PHPT1 (14 kDa phosphohistidine phosphatase), Canis lupus [E2R1M6]

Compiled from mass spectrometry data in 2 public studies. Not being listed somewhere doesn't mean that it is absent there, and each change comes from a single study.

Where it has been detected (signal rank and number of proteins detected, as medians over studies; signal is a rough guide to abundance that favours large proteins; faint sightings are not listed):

  endothelial colony-forming cells [rank 2600 of 7200 (1 study)]

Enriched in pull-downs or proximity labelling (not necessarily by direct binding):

  Pals1-APEX2-EGFP with H2O2 (0 min) vs no-peroxide control, in streptavidin pull-downs of APEX2 proximity-labelled proteins from MDCK-II cells: quantified only in Pals1 0 min (n=3)
  Pals1-APEX2-EGFP (0 min) vs NES-APEX2 control, in streptavidin pull-downs of APEX2 proximity-labelled proteins from MDCK-II cells: 2.9-fold (n=4)